**Pseudomonas aeruginosa PA14_72810 – Putative acyl-CoA thioester hydrolase**

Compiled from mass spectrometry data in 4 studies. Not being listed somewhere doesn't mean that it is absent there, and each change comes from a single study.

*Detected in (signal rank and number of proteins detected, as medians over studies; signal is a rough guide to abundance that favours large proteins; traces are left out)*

- cultured cells: no. 1700 of 2700 (3 studies, 1500 to 3100)

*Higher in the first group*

- Pseudomonas aeruginosa UCBPP-PA14 cells in MOPS minimal medium; transition to carbon starvation (immediately after switch) vs 48 h nitrogen starvation: 1.6-fold (n=4)
- Pseudomonas aeruginosa UCBPP-PA14 cells in MOPS minimal medium; 24 h carbon starvation (after nitrogen starvation) vs 48 h nitrogen starvation: 1.6-fold (n=4)

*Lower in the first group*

- Pseudomonas aeruginosa PA14 cells grown in metal-replete chemically defined medium; 10 µM calprotectin vs untreated: 1.6-fold (n=5)